**Chlorocebus sabaeus RAD50, Zinc-hook domain-containing protein**

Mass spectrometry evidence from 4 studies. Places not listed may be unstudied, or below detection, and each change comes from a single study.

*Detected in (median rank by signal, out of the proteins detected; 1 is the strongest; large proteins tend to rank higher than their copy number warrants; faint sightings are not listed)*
- Vero E6 cells (Chlorocebus sabaeus with Severe acute respiratory syndrome coronavirus 2): #860 of 4400 (3 studies, 100 to 2300)
- Vero E6 cells: #1200 of 5100 (2 studies, 86 to 2300)
- COS-7 cells: #2000 of 7900 (1 study)